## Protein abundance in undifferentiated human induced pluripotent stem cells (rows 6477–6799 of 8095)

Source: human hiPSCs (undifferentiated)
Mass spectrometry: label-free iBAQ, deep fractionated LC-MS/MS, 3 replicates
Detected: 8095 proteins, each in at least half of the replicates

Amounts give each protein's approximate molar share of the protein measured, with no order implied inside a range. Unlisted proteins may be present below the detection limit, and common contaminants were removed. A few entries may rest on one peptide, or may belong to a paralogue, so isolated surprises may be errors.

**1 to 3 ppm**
gene_name	accession	protein
AASDH	Q4L235	Beta-alanine-activating enzyme
ABR	Q12979	Active breakpoint cluster region-related protein
ABTB2	Q8N961	Ankyrin repeat and BTB/POZ domain-containing protein 2
ACAD10	Q6JQN1	Acyl-CoA dehydrogenase family member 10
ACSF3	Q4G176	Malonate--CoA ligase ACSF3, mitochondrial
ADAMTS19	Q8TE59	A disintegrin and metalloproteinase with thrombospondin motifs 19
ADGRV1	Q8WXG9	Adhesion G-protein coupled receptor V1
AFTPH	Q6ULP2	Aftiphilin
AKAP10	O43572	A-kinase anchor protein 10, mitochondrial
AKIRIN1	Q9H9L7	Akirin-1
AKR1B15	C9JRZ8	Aldo-keto reductase family 1 member B15
ALAS1	P13196	5-aminolevulinate synthase, non-specific, mitochondrial
AMMECR1	Q9Y4X0	Nuclear protein AMMECR1
ANKRD52	Q8NB46	Serine/threonine-protein phosphatase 6 regulatory ankyrin repeat subunit C
AOX1	Q06278	Aldehyde oxidase
APBA2	Q99767	Amyloid-beta A4 precursor protein-binding family A member 2
APBB3	O95704	Amyloid-beta A4 precursor protein-binding family B member 3
APLF	Q8IW19	Aprataxin and PNK-like factor
ARHGAP22	Q7Z5H3	Rho GTPase-activating protein 22
ARHGAP33	O14559	Rho GTPase-activating protein 33
ARHGEF25	Q86VW2	Rho guanine nucleotide exchange factor 25
ARHGEF5	Q12774	Rho guanine nucleotide exchange factor 5
ARHGEF9	O43307	Rho guanine nucleotide exchange factor 9
ARL15	Q9NXU5	ADP-ribosylation factor-like protein 15
ARL5A	Q9Y689	ADP-ribosylation factor-like protein 5A
ASAP1	Q9ULH1	Arf-GAP with SH3 domain, ANK repeat and PH domain-containing protein 1
ASTE1	Q2TB18	Single-strand DNA endonuclease ASTE1
B3GNT7	Q8NFL0	UDP-GlcNAc:betaGal beta-1,3-N-acetylglucosaminyltransferase 7
BAP1	Q92560	Ubiquitin carboxyl-terminal hydrolase BAP1
BAZ2B	Q9UIF8	Bromodomain adjacent to zinc finger domain protein 2B
BLOC1S3	Q6QNY0	Biogenesis of lysosome-related organelles complex 1 subunit 3
BLTP2	Q14667	Bridge-like lipid transfer protein family member 2
BMP1	P13497	Bone morphogenetic protein 1
BMPR1A	P36894	Bone morphogenetic protein receptor type-1A
BPIFA1	Q9NP55	BPI fold-containing family A member 1
BRMS1	Q9HCU9	Breast cancer metastasis-suppressor 1
BRSK1	Q8TDC3	Serine/threonine-protein kinase BRSK1
C2CD2	Q9Y426	C2 domain-containing protein 2
CACNB1	Q02641	Voltage-dependent L-type calcium channel subunit beta-1
CACUL1	Q86Y37	CDK2-associated and cullin domain-containing protein 1
CALCOCO1	Q9P1Z2	Calcium-binding and coiled-coil domain-containing protein 1
CARMIL2	Q6F5E8	Capping protein, Arp2/3 and myosin-I linker protein 2
CARMIL3	Q8ND23	Capping protein, Arp2/3 and myosin-I linker protein 3
CBARP	Q8N350	Voltage-dependent calcium channel beta subunit-associated regulatory protein
CBX8	Q9HC52	Chromobox protein homolog 8
CCDC177	Q9NQR7	Coiled-coil domain-containing protein 177
CCSER1	Q9C0I3	Serine-rich coiled-coil domain-containing protein 1
CDH6	P55285	Cadherin-6
CEP104	O60308	Centrosomal protein of 104 kDa
CEP350	Q5VT06	Centrosome-associated protein 350
CEP85L	Q5SZL2	Centrosomal protein of 85 kDa-like
CFAP97	Q9P2B7	Cilia- and flagella-associated protein 97
CHTF8	P0CG13	Chromosome transmission fidelity protein 8 homolog
CLCN4	P51793	H(+)/Cl(-) exchange transporter 4
CLCN6	P51797	H(+)/Cl(-) exchange transporter 6
CLUAP1	Q96AJ1	Clusterin-associated protein 1
CNKSR2	Q8WXI2	Connector enhancer of kinase suppressor of ras 2
CNTNAP1	P78357	Contactin-associated protein 1
COL14A1	Q05707	Collagen alpha-1(XIV) chain
COL1A2	P08123	Collagen alpha-2(I) chain
COMMD5	Q9GZQ3	COMM domain-containing protein 5
COMMD6	Q7Z4G1	COMM domain-containing protein 6
COX18	Q8N8Q8	Cytochrome c oxidase assembly protein COX18, mitochondrial
COX6A1	P12074	Cytochrome c oxidase subunit 6A1, mitochondrial
CPB2	Q96IY4	Carboxypeptidase B2
CRTAC1	Q9NQ79	Cartilage acidic protein 1
CTNNBIP1	Q9NSA3	Beta-catenin-interacting protein 1
DCP2	Q8IU60	m7GpppN-mRNA hydrolase
DDX11	Q96FC9	ATP-dependent DNA helicase DDX11
DESI2	Q9BSY9	Deubiquitinase DESI2
DGKI	O75912	Diacylglycerol kinase iota
DNAJC15	Q9Y5T4	DnaJ homolog subfamily C member 15
DNAJC21	Q5F1R6	DnaJ homolog subfamily C member 21
DPH3	Q96FX2	Diphthamide biosynthesis protein 3
DUOX1	Q9NRD9	Dual oxidase 1
EGFL7	Q9UHF1	Epidermal growth factor-like protein 7
ELFN1	P0C7U0	Protein ELFN1
ENDOG	Q14249	Endonuclease G, mitochondrial
ENTPD6	O75354	Ectonucleoside triphosphate diphosphohydrolase 6
EPDR1	Q9UM22	Mammalian ependymin-related protein 1
EXPH5	Q8NEV8	Exophilin-5
FAHD1	Q6P587	Oxaloacetate tautomerase FAHD1, mitochondrial
FAM120C	Q9NX05	Constitutive coactivator of PPAR-gamma-like protein 2
FAM135A	Q9P2D6	Protein FAM135A
FAM210A	Q96ND0	Protein FAM210A
FAM219B	Q5XKK7	Protein FAM219B
FAM3A	P98173	Protein FAM3A
FAM83G	A6ND36	Protein FAM83G
FANCL	Q9NW38	E3 ubiquitin-protein ligase FANCL
FAR2	Q96K12	Fatty acyl-CoA reductase 2
FBH1	Q8NFZ0	F-box DNA helicase 1
FBLN2	P98095	Fibulin-2
FBXO28	Q9NVF7	F-box only protein 28
FBXO3	Q9UK99	F-box only protein 3
FBXO41	Q8TF61	F-box only protein 41
FBXO42	Q6P3S6	F-box only protein 42
FBXW9	Q5XUX1	F-box/WD repeat-containing protein 9
FCHO2	Q0JRZ9	F-BAR domain only protein 2
GAL	P22466	Galanin peptides
GAS7	O60861	Growth arrest-specific protein 7
GCNT2	Q8N0V5	N-acetyllactosaminide beta-1,6-N-acetylglucosaminyl-transferase
GNA12	Q03113	Guanine nucleotide-binding protein subunit alpha-12
GNPDA2	Q8TDQ7	Glucosamine-6-phosphate deaminase 2
GPR143	P51810	G-protein coupled receptor 143
GPX7	Q96SL4	Glutathione peroxidase 7
GREB1	Q4ZG55	Protein GREB1
GRIA1	P42261	Glutamate receptor 1
GRIN2B	Q13224	Glutamate receptor ionotropic, NMDA 2B
HEPH	Q9BQS7	Hephaestin
HMBOX1	Q6NT76	Homeobox-containing protein 1
HMGN3	Q15651	High mobility group nucleosome-binding domain-containing protein 3
HOPX	Q9BPY8	Homeodomain-only protein
ID4	P47928	DNA-binding protein inhibitor ID-4
IL17RD	Q8NFM7	Interleukin-17 receptor D
INO80E	Q8NBZ0	INO80 complex subunit E
INTU	Q9ULD6	Protein inturned
IRS2	Q9Y4H2	Insulin receptor substrate 2
ITGA3	P26006	Integrin alpha-3
JAK1	P23458	Tyrosine-protein kinase JAK1
JAKMIP2	Q96AA8	Janus kinase and microtubule-interacting protein 2
KAZN	Q674X7	Kazrin
KCND1	Q9NSA2	A-type voltage-gated potassium channel KCND1
KDM8	Q8N371	Bifunctional peptidase and arginyl-hydroxylase JMJD5
KIF13A	Q9H1H9	Kinesin-like protein KIF13A
KIF18B	Q86Y91	Kinesin-like protein KIF18B
KIT	P10721	Mast/stem cell growth factor receptor Kit
KSR2	Q6VAB6	Kinase suppressor of Ras 2
KTI12	Q96EK9	Protein KTI12 homolog
L3MBTL3	Q96JM7	Lethal(3)malignant brain tumor-like protein 3
LARP7	Q4G0J3	La-related protein 7
LDAF1	Q96B96	Lipid droplet assembly factor 1
LGR4	Q9BXB1	Leucine-rich repeat-containing G-protein coupled receptor 4
LIPE	Q05469	Hormone-sensitive lipase
LMTK3	Q96Q04	Serine/threonine-protein kinase LMTK3
LPL	P06858	Lipoprotein lipase
LRFN3	Q9BTN0	Leucine-rich repeat and fibronectin type-III domain-containing protein 3
LRFN4	Q6PJG9	Leucine-rich repeat and fibronectin type-III domain-containing protein 4
LYSMD1	Q96S90	LysM and putative peptidoglycan-binding domain-containing protein 1
LZTS2	Q9BRK4	Leucine zipper putative tumor suppressor 2
MAGI2	Q86UL8	Membrane-associated guanylate kinase, WW and PDZ domain-containing protein 2
MAGI3	Q5TCQ9	Membrane-associated guanylate kinase, WW and PDZ domain-containing protein 3
MAML1	Q92585	Mastermind-like protein 1
MARCHF6	O60337	E3 ubiquitin-protein ligase MARCHF6
MARCHF7	Q9H992	E3 ubiquitin-protein ligase MARCHF7
MAU2	Q9Y6X3	MAU2 chromatid cohesion factor homolog
MCEE	Q96PE7	Methylmalonyl-CoA epimerase, mitochondrial
MCUB	Q9NWR8	Calcium uniporter regulatory subunit MCUb, mitochondrial
MEA1	Q16626	Male-enhanced antigen 1
MED10	Q9BTT4	Mediator of RNA polymerase II transcription subunit 10
MED13L	Q71F56	Mediator of RNA polymerase II transcription subunit 13-like
MELTF	P08582	Melanotransferrin
MFSD5	Q6N075	Molybdate-anion transporter
MIDN	Q504T8	Midnolin
MIER2	Q8N344	Mesoderm induction early response protein 2
MIS12	Q9H081	Protein MIS12 homolog
MLLT10	P55197	Protein AF-10
MON1A	Q86VX9	Vacuolar fusion protein MON1 homolog A
MOSPD2	Q8NHP6	Motile sperm domain-containing protein 2
MPP1	Q00013	55 kDa erythrocyte membrane protein
MRGBP	Q9NV56	MRG/MORF4L-binding protein
MRM2	Q9UI43	rRNA methyltransferase 2, mitochondrial
MRPL42	Q9Y6G3	Large ribosomal subunit protein mL42
MSL2	Q9HCI7	E3 ubiquitin-protein ligase MSL2
MT-ND5	P03915	NADH-ubiquinone oxidoreductase chain 5
MTFR1	Q15390	Mitochondrial fission regulator 1
MTSS1	O43312	Protein MTSS 1
MYO5B	Q9ULV0	Unconventional myosin-Vb
NAB1	Q13506	NGFI-A-binding protein 1
NACAD	O15069	NAC-alpha domain-containing protein 1
NANOGP8	Q6NSW7	Homeobox protein NANOGP8
NAT14	Q8WUY8	Probable N-acetyltransferase 14
NAT9	Q9BTE0	Alpha/beta-tubulin-N-acetyltransferase 9
NCAN	O14594	Neurocan core protein
NCEH1	Q6PIU2	Neutral cholesterol ester hydrolase 1
NCOA3	Q9Y6Q9	Nuclear receptor coactivator 3
NCOA7	Q8NI08	Nuclear receptor coactivator 7
NDE1	Q9NXR1	Nuclear distribution protein nudE homolog 1
NDST1	P52848	Bifunctional heparan sulfate N-deacetylase/N-sulfotransferase 1
NDUFAF5	Q5TEU4	Arginine-hydroxylase NDUFAF5, mitochondrial
NDUFAF8	A1L188	NADH dehydrogenase [ubiquinone] 1 alpha subcomplex assembly factor 8
NEK4	P51957	Serine/threonine-protein kinase Nek4
NEK6	Q9HC98	Serine/threonine-protein kinase Nek6
NFIL3	Q16649	Nuclear factor interleukin-3-regulated protein
NLRX1	Q86UT6	NLR family member X1
NPAS2	Q99743	Neuronal PAS domain-containing protein 2
NPEPL1	Q8NDH3	Probable aminopeptidase NPEPL1
NR2C1	P13056	Nuclear receptor subfamily 2 group C member 1
NRXN3	Q9Y4C0	Neurexin-3
NT5E	P21589	5'-nucleotidase
OMA1	Q96E52	Metalloendopeptidase OMA1, mitochondrial
PAIP2	Q9BPZ3	Polyadenylate-binding protein-interacting protein 2
PCDH7	O60245	Protocadherin-7
PDCD7	Q8N8D1	Programmed cell death protein 7
PDE1B	Q01064	Dual specificity calcium/calmodulin-dependent 3',5'-cyclic nucleotide phosphodiesterase 1B
PDK2	Q15119	[Pyruvate dehydrogenase (acetyl-transferring)] kinase isozyme 2, mitochondrial
PECR	Q9BY49	Peroxisomal trans-2-enoyl-CoA reductase
PEX11B	O96011	Peroxisomal membrane protein 11B
PEX12	O00623	Peroxisome assembly protein 12
PJA1	Q8NG27	E3 ubiquitin-protein ligase Praja-1
PKMYT1	Q99640	Membrane-associated tyrosine- and threonine-specific cdc2-inhibitory kinase
PLCL2	Q9UPR0	Inactive phospholipase C-like protein 2
PLEKHB2	Q96CS7	Pleckstrin homology domain-containing family B member 2
PLPP1	O14494	Phospholipid phosphatase 1
PLXDC2	Q6UX71	Plexin domain-containing protein 2
POLE2	P56282	DNA polymerase epsilon subunit 2
POTEF	A5A3E0	POTE ankyrin domain family member F
POU3F2	P20265	POU domain, class 3, transcription factor 2
PPP1R37	O75864	Protein phosphatase 1 regulatory subunit 37
PPT2	Q9UMR5	Lysosomal thioesterase PPT2
PRDM15	P57071	PR domain zinc finger protein 15
PRELID1	Q9Y255	PRELI domain-containing protein 1, mitochondrial
PRKCQ	Q04759	Protein kinase C theta type
PROSER1	Q86XN7	Proline and serine-rich protein 1
PSMB8	P28062	Proteasome subunit beta type-8
PTPN5	P54829	Tyrosine-protein phosphatase non-receptor type 5
PTPRN2	Q92932	Receptor-type tyrosine-protein phosphatase N2
PYGM	P11217	Glycogen phosphorylase, muscle form
R3HCC1	Q9Y3T6	R3H and coiled-coil domain-containing protein 1
R3HDM1	Q15032	R3H domain-containing protein 1
RABEP2	Q9H5N1	Rab GTPase-binding effector protein 2
RAD51C	O43502	DNA repair protein RAD51 homolog 3
RADIL	Q96JH8	Ras-associating and dilute domain-containing protein
RBM23	Q86U06	Probable RNA-binding protein 23
REEP6	Q96HR9	Receptor expression-enhancing protein 6
RIOK3	O14730	Serine/threonine-protein kinase RIO3
RNF123	Q5XPI4	E3 ubiquitin-protein ligase RNF123
RNF14	Q9UBS8	E3 ubiquitin-protein ligase RNF14
RNF169	Q8NCN4	E3 ubiquitin-protein ligase RNF169
RNF5	Q99942	E3 ubiquitin-protein ligase RNF5
RRAS	P10301	Ras-related protein R-Ras
S100A8	P05109	Protein S100-A8
SAG	P10523	S-arrestin
SAPCD2	Q86UD0	Suppressor APC domain-containing protein 2
SAT2	Q96F10	Thialysine N-epsilon-acetyltransferase
SCN2A	Q99250	Sodium channel protein type 2 subunit alpha
SCN3A	Q9NY46	Sodium channel protein type 3 subunit alpha
SEPSECS	Q9HD40	O-phosphoseryl-tRNA(Sec) selenium transferase
SH2D3C	Q8N5H7	SH2 domain-containing protein 3C
SH3GL2	Q99962	Endophilin-A1
SHANK3	Q9BYB0	SH3 and multiple ankyrin repeat domains protein 3
SLC11A2	P49281	Natural resistance-associated macrophage protein 2
SLC12A6	Q9UHW9	Solute carrier family 12 member 6
SLC16A2	P36021	Monocarboxylate transporter 8
SLC16A9	Q7RTY1	Monocarboxylate transporter 9
SLC25A21	Q9BQT8	Mitochondrial 2-oxodicarboxylate carrier
SLC25A32	Q9H2D1	Solute carrier family 25 member 32
SLC25A36	Q96CQ1	Solute carrier family 25 member 36
SLC35A2	P78381	UDP-galactose translocator
SLC6A9	P48067	Sodium- and chloride-dependent glycine transporter 1
SMPD2	O60906	Sphingomyelin phosphodiesterase 2
SNPH	O15079	Syntaphilin
SNRNP27	Q8WVK2	U4/U6.U5 small nuclear ribonucleoprotein 27 kDa protein
SNX11	Q9Y5W9	Sorting nexin-11
SNX19	Q92543	Sorting nexin-19
SNX7	Q9UNH6	Sorting nexin-7
SPATA2L	Q8IUW3	Spermatogenesis-associated protein 2-like protein
SPICE1	Q8N0Z3	Spindle and centriole-associated protein 1
SPIN2A	Q99865	Spindlin-2A
SPPL3	Q8TCT6	Signal peptide peptidase-like 3
SPTB	P11277	Spectrin beta chain, erythrocytic
SRL	Q86TD4	Sarcalumenin
SRR	Q9GZT4	Serine racemase
STK25	O00506	Serine/threonine-protein kinase 25
STRA6	Q9BX79	Receptor for retinol uptake STRA6
SWSAP1	Q6NVH7	ATPase SWSAP1
SYN2	Q92777	Synapsin-2
SYNGR1	O43759	Synaptogyrin-1
TBC1D10B	Q4KMP7	TBC1 domain family member 10B
TECPR2	O15040	Tectonin beta-propeller repeat-containing protein 2
TERF1	P54274	Telomeric repeat-binding factor 1
TET1	Q8NFU7	Methylcytosine dioxygenase TET1
TFPT	P0C1Z6	TCF3 fusion partner
TGIF2	Q9GZN2	Homeobox protein TGIF2
THAP4	Q8WY91	Peroxynitrite isomerase THAP4
THEM4	Q5T1C6	Acyl-coenzyme A thioesterase THEM4
THSD7A	Q9UPZ6	Thrombospondin type-1 domain-containing protein 7A
TM2D2	Q9BX73	TM2 domain-containing protein 2
TM7SF3	Q9NS93	Transmembrane 7 superfamily member 3
TMEM179B	Q7Z7N9	Transmembrane protein 179B
TMEM181	Q9P2C4	Transmembrane protein 181
TMEM184C	Q9NVA4	Transmembrane protein 184C
TMEM39B	Q9GZU3	Transmembrane protein 39B
TRAPPC10	P48553	Trafficking protein particle complex subunit 10
TRAPPC6A	O75865	Trafficking protein particle complex subunit 6A
TRBV18	A0A087X0M5	T cell receptor beta variable 18
TRERF1	Q96PN7	Transcriptional-regulating factor 1
TRIM62	Q9BVG3	E3 ubiquitin-protein ligase TRIM62
TRMT61B	Q9BVS5	tRNA (adenine(58)-N(1))-methyltransferase, mitochondrial
TRMU	O75648	Mitochondrial tRNA-specific 2-thiouridylase 1
TTC3	P53804	E3 ubiquitin-protein ligase TTC3
TTC39C	Q8N584	Tetratricopeptide repeat protein 39C
TXN2	Q99757	Thioredoxin, mitochondrial
TYW5	A2RUC4	tRNA wybutosine-synthesizing protein 5
UBXN8	O00124	UBX domain-containing protein 8
ULK2	Q8IYT8	Serine/threonine-protein kinase ULK2
UNC80	Q8N2C7	Protein unc-80 homolog
USP20	Q9Y2K6	Ubiquitin carboxyl-terminal hydrolase 20
VHL	P40337	von Hippel-Lindau disease tumor suppressor
VPS13B	Q7Z7G8	Intermembrane lipid transfer protein VPS13B
VTI1A	Q96AJ9	Vesicle transport through interaction with t-SNAREs homolog 1A
WDTC1	Q8N5D0	WD and tetratricopeptide repeats protein 1
WWC3	Q9ULE0	Protein WWC3
WWP1	Q9H0M0	NEDD4-like E3 ubiquitin-protein ligase WWP1
YEATS2	Q9ULM3	YEATS domain-containing protein 2
YIPF1	Q9Y548	Protein YIPF1
ZBTB1	Q9Y2K1	Zinc finger and BTB domain-containing protein 1
ZDHHC22	Q8N966	Palmitoyltransferase ZDHHC22
ZFP36L1	Q07352	mRNA decay activator protein ZFP36L1
ZMYND11	Q15326	Zinc finger MYND domain-containing protein 11
ZNF195	O14628	Zinc finger protein 195
ZNF268	Q14587	Zinc finger protein 268
ZNF280D	Q6N043	Zinc finger protein 280D
ZNF581	Q9P0T4	Zinc finger protein 581
ZNF649	Q9BS31	Zinc finger protein 649
ZNF770	Q6IQ21	Zinc finger protein 770
ZNF90	Q03938	Zinc finger protein 90
ZNF92	Q03936	Zinc finger protein 92
ZRANB3	Q5FWF4	DNA annealing helicase and endonuclease ZRANB3

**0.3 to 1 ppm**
gene	accession	name
COPRS	Q9NQ92	Coordinator of PRMT5 and differentiation stimulator
GPANK1	O95872	G patch domain and ankyrin repeat-containing protein 1
PLBD1	Q6P4A8	Phospholipase B-like 1
VMA21	Q3ZAQ7	Vacuolar ATPase assembly integral membrane protein VMA21
ZC3H3	Q8IXZ2	Zinc finger CCCH domain-containing protein 3